Fhl1 Four and a half LIM domains protein 1, Mus musculus (entries 1 to 182 of 364)

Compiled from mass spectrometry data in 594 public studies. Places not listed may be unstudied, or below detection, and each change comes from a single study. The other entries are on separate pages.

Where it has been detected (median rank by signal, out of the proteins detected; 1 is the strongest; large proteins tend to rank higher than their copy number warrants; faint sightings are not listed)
• flexor digitorum brevis muscle [no. 17 of 1700 (1 study)]
• GT1-7 cells [no. 34 of 3700 (1 study)]
• aorta [no. 36 of 2800 (6 studies, 27 to 180)]
• soleus muscle [no. 40 of 2700 (9 studies, middle half 37 to 62)]
• muscle-tendon junction [no. 45 of 3400 (1 study)]
• nucleus pulposus [no. 57 of 4300 (1 study)]
• diaphragm [no. 77 of 6100 (1 study)]
• superior mesenteric artery [no. 53 of 2400 (1 study)]
• extensor digitorum longus muscle [no. 77 of 3400 (2 studies, 44 to 110)]
• colon [no. 78 of 3300 (12 studies, middle half 65 to 240)]
• muscle [no. 81 of 3500 (3 studies, 78 to 92)]
• colon (Mus musculus with Citrobacter rodentium) [no. 120 of 4700 (1 study)]
• aortic root [no. 97 of 2400 (1 study)]
• cecum [no. 130 of 4200 (1 study)]
• aortic arch [no. 85 of 1700 (3 studies, 35 to 610)]
• quadriceps muscle [no. 120 of 3100 (3 studies, 87 to 140)]
• gastrocnemius muscle [no. 110 of 2300 (8 studies, middle half 76 to 120)]
• ear dermis [no. 100 of 2000 (1 study)]
• lung [no. 170 of 5000 (22 studies, middle half 93 to 280)]
• skeletal muscle [no. 130 of 3000 (18 studies, middle half 68 to 190)]
• tibialis anterior muscle [no. 110 of 1900 (4 studies, 60 to 120)]
• alveolar type 2 cells [no. 150 of 3700 (1 study)]
• stomach [no. 220 of 7700 (3 studies, 120 to 370)]
• cortical astrocytes [no. 170 of 3900 (2 studies, 160 to 180)]
• tenocytes [no. 220 of 6200 (1 study)]
• cortico-hippocampal neurons [no. 190 of 3800 (1 study)]
• small mesenteric artery [no. 110 of 1100 (1 study)]
• skeletal muscle fibers [no. 140 of 1700 (2 studies, 80 to 200)]
• thoracic aorta [no. 240 of 4400 (2 studies, 34 to 440)]
• carotid artery [no. 62 of 300 (1 study)]
• back skin dermis [no. 160 of 1900 (1 study)]
• glomeruli [no. 380 of 9700 (1 study)]
• distal colon [no. 310 of 6000 (1 study)]
• epididymal white adipose tissue [no. 280 of 4800 (5 studies, 180 to 960)]
• subcutaneous adipose tissue [no. 320 of 6200 (2 studies, 260 to 370)]
• visceral adipose tissue [no. 350 of 6300 (2 studies, 280 to 420)]
• large intestine [no. 380 of 7300 (1 study)]
• sciatic nerve [no. 350 of 6400 (5 studies, 190 to 680)]
• paw skin [no. 380 of 6900 (2 studies, 110 to 660)]
• embryonic fibroblasts [no. 400 of 5900 (22 studies, middle half 270 to 800)]
• prostate [no. 300 of 3100 (2 studies, 260 to 330)]
• mesangial cells [no. 320 of 3500 (1 study)]
• triceps brachii muscle [no. 250 of 2000 (1 study)]
• cardiac outflow tract [no. 460 of 6200 (1 study)]
• fibroblasts [no. 560 of 7900 (1 study)]
• intestine [no. 500 of 6000 (4 studies, 390 to 2200)]
• middle cerebral artery [no. 210 of 1100 (1 study)]
• proximal colon [no. 520 of 5900 (1 study)]
• tendon [no. 370 of 3000 (2 studies, 120 to 630)]
• dorsal root ganglion [no. 620 of 7900 (3 studies, 590 to 1000)]
• right atrium [no. 530 of 5500 (2 studies, 460 to 600)]
• colon epithelium (Mus musculus with Citrobacter rodentium) [no. 570 of 6300 (1 study)]
• plantaris muscle [no. 130 of 300 (1 study)]
• gastric epithelial cells [no. 480 of 4400 (1 study)]
• left atrium [no. 540 of 5300 (2 studies, 510 to 570)]
• pulmonary artery smooth muscle cells [no. 350 of 2200 (1 study)]
• C2C12 myotubes [no. 460 of 3800 (3 studies, 110 to 720)]
• muscle stem cells [no. 580 of 5900 (2 studies, 260 to 900)]
• circle of Willis [no. 520 of 4000 (1 study)]
• rectus femoris muscle [no. 440 of 2700 (1 study)]
• retinal progenitor cells [no. 610 of 4700 (1 study)]
• lung tumor [no. 640 of 5000 (2 studies, 400 to 880)]
• neocortex [no. 660 of 5100 (1 study)]
• peripheral nerve [no. 510 of 2900 (1 study)]
• bone marrow [no. 750 of 6200 (3 studies, 360 to 950)]
• ovary [no. 790 of 6900 (2 studies, 730 to 850)]
• blood plasma [no. 380 of 1600 (2 studies, 240 to 530)]
• astrocytes [no. 800 of 6800 (2 studies, 360 to 1300)]
• heart left ventricle [no. 460 of 2200 (7 studies, 390 to 1200)]
• adipose tissue [no. 790 of 6500 (1 study)]
• lung neutrophils [no. 620 of 3800 (1 study)]
• renal proximal tubule cells [no. 460 of 2000 (1 study)]
• subcutaneous white adipose tissue [no. 800 of 6100 (3 studies, 730 to 930)]
• gonadal adipose tissue [no. 840 of 6400 (1 study)]
• spleen [no. 930 of 7500 (9 studies, middle half 810 to 1300)]
• olfactory bulb [no. 780 of 5200 (2 studies, 350 to 1200)]
• heart [no. 650 of 3500 (32 studies, middle half 500 to 850)]
• suprachiasmatic nucleus [no. 430 of 1500 (1 study)]
• left ventricle [no. 770 of 4700 (6 studies, 540 to 1100)]
• kidney [no. 810 of 5100 (23 studies, middle half 700 to 1000)]
• podocytes [no. 840 of 5500 (2 studies, 190 to 1500)]
• right ventricle [no. 790 of 4800 (4 studies, 590 to 950)]
• testis [no. 860 of 5500 (8 studies, middle half 690 to 1000)]
• intestinal crypts [no. 710 of 3800 (2 studies, 440 to 980)]
• forepaw [no. 680 of 3500 (1 study)]
• kidney glomerulus [no. 1100 of 8800 (1 study)]
• neuroblastoma tumor [no. 1100 of 8200 (2 studies, 580 to 1600)]
• CLU177 cells [no. 760 of 4100 (1 study)]
• hippocampal neurons [no. 1000 of 7300 (2 studies, 650 to 1400)]
• brown adipose tissue [no. 750 of 3800 (12 studies, middle half 540 to 980)]
• glomerular endothelial cells [no. 780 of 4000 (1 study)]
• gonadal white adipocytes [no. 1100 of 7600 (1 study)]
• lung fibroblasts [no. 1100 of 7100 (1 study)]
• back skin [no. 770 of 3600 (1 study)]
• forebrain [no. 1100 of 7600 (1 study)]
• embryonic cerebral cortex [no. 1000 of 6200 (2 studies, 610 to 1500)]
• C2C12 cells [no. 1000 of 6100 (2 studies, 620 to 1500)]
• head [no. 1000 of 5800 (1 study)]
• muscle satellite cells [no. 710 of 2700 (1 study)]
• glomerulus [no. 910 of 4200 (5 studies, 530 to 2200)]
• jejunum [no. 1000 of 5400 (3 studies, 430 to 2000)]
• C2C12 myoblasts [no. 600 of 1700 (1 study)]
• intestinal epithelial cells [no. 1300 of 7300 (1 study)]
• intestinal smooth muscle [no. 460 of 960 (1 study)]
• cardiomyocytes [no. 940 of 3900 (2 studies, 680 to 1200)]
• trachea [no. 540 of 1300 (1 study)]
• midbrain [no. 1100 of 5100 (1 study)]
• MIN6 cells [no. 860 of 3000 (1 study)]
• heart infarct border zone [no. 860 of 2900 (1 study)]
• retina [no. 1100 of 4500 (12 studies, middle half 780 to 1700)]
• lens fiber cells [no. 770 of 2300 (1 study)]
• posterior presomitic mesoderm [no. 1400 of 7400 (1 study)]
• spinal cord stem cell cultures [no. 1100 of 4900 (1 study)]
• somites [no. 1400 of 7500 (1 study)]
• cerebrospinal fluid [no. 710 of 1800 (3 studies, 440 to 720)]
• spinal cord [no. 950 of 3300 (5 studies, 660 to 990)]
• colon epithelial cells [no. 1300 of 5800 (4 studies, 540 to 2100)]
• kidney cortex [no. 710 of 1700 (2 studies, 450 to 960)]
• ileum [no. 680 of 1600 (3 studies, 460 to 700)]
• gonadal white adipose tissue [no. 560 of 1000 (1 study)]
• embryo [no. 1300 of 5700 (1 study)]
• brain endothelial cells [no. 1200 of 4900 (4 studies, 880 to 1500)]
• kidney (Mus musculus with Mouse kidney parvovirus) [no. 810 of 2100 (1 study)]
• skin [no. 910 of 2600 (4 studies, 160 to 1500)]
• brainstem [no. 1300 of 5000 (2 studies, 1200 to 1300)]
• prefrontal cortex [no. 1400 of 5600 (4 studies, 940 to 1500)]
• cortical thymic epithelial cells [no. 990 of 2900 (1 study)]
• synovial fluid [no. 810 of 2000 (1 study)]
• primary neurons [no. 1800 of 9200 (1 study)]
• TtT/GF cells [no. 820 of 2000 (1 study)]
• hypothalamus [no. 1200 of 3900 (9 studies, middle half 990 to 1400)]
• reprogrammed hepatocytes [no. 1200 of 3800 (1 study)]
• cerebellum [no. 1400 of 5500 (9 studies, middle half 840 to 1800)]
• granulosa cells [no. 1100 of 3200 (1 study)]
• ileum (Mus musculus with Schistosoma mansoni) [no. 650 of 1100 (1 study)]
• small intestine [no. 1500 of 6000 (2 studies, 630 to 2400)]
• striatum [no. 1500 of 5400 (8 studies, middle half 1200 to 1900)]
• frontal cortex [no. 1500 of 5400 (2 studies, 570 to 2400)]
• neural stem cells [no. 1200 of 3600 (4 studies, 590 to 1900)]
• cerebral cortex [no. 1500 of 5600 (12 studies, middle half 1100 to 2000)]
• ventral tegmental area [no. 1200 of 3200 (1 study)]
• thalamus [no. 1900 of 8800 (1 study)]
• kidney tubules [no. 1600 of 6100 (2 studies)]
• lymph node fibroblastic reticular cells [no. 1100 of 2800 (1 study)]
• nucleus accumbens [no. 1300 of 3600 (2 studies, 710 to 1800)]
• neural progenitor cells [no. 1000 of 2400 (3 studies, 240 to 1200)]
• neural retina [no. 1700 of 6200 (2 studies, 1200 to 2200)]
• anterior presomitic mesoderm [no. 1900 of 7500 (1 study)]
• embryo head [no. 1900 of 7400 (1 study)]
• cortical cultures [no. 1500 of 4200 (1 study)]
• spinal cord neural stem cells [no. 1600 of 5400 (1 study)]
• lens [no. 1200 of 3100 (2 studies, 1000 to 1500)]
• mammary xenograft tumor (Homo sapiens with Mus musculus) [no. 2100 of 8100 (1 study)]
• cortical cultures (Mus musculus with Human alphaherpesvirus 1) [no. 1500 of 4100 (1 study)]
• microglia [no. 1900 of 7000 (3 studies, 1800 to 2600)]
• pancreatic ductal adenocarcinoma xenograft (Homo sapiens with Mus musculus) [no. 1200 of 2800 (1 study)]
• abscess interface (Mus musculus with Staphylococcus aureus) [no. 1100 of 2200 (1 study)]
• brain [no. 1700 of 5100 (39 studies, middle half 1300 to 2300)]
• blood myeloid cells [no. 1800 of 6000 (1 study)]
• hippocampus [no. 1600 of 4300 (38 studies, middle half 1200 to 2000)]
• sperm [no. 1600 of 4200 (3 studies, 1000 to 2300)]
• corpus callosum [no. 1700 of 5100 (2 studies, 880 to 2600)]
• primary myoblasts [no. 1800 of 5000 (2 studies, 1700 to 1900)]
• calvaria [no. 1700 of 4600 (1 study)]
• cardiac endothelial cells [no. 1200 of 2100 (1 study)]
• calvarial osteoblasts [no. 1800 of 4800 (1 study)]
• sublingual gland [no. 1600 of 3900 (1 study)]
• urine [no. 1200 of 2000 (1 study)]
• pericytes [no. 2000 of 5000 (1 study)]
• pelvis [no. 2300 of 6100 (1 study)]
• pancreas [no. 2500 of 7400 (2 studies, 1800 to 3300)]
• cultured hippocampal neurons [no. 2000 of 4400 (1 study)]
• skin fibroblasts [no. 2200 of 5400 (1 study)]
• gastruloids [no. 2200 of 5000 (1 study)]
• NCU10K cells [no. 1900 of 3600 (1 study)]
• cortical neurons [no. 2300 of 5500 (7 studies, 1000 to 2900)]
• cecal submucosal edema [no. 1400 of 2100 (1 study)]
• MEF cells [no. 2300 of 5100 (1 study)]
• cortical GFP-negative cells [no. 2200 of 4700 (1 study)]
• cortex [no. 1900 of 3400 (4 studies, 1000 to 4400)]
• kidney medullary cells [no. 2100 of 4200 (1 study)]
• hepatoma cells [no. 3000 of 8600 (1 study)]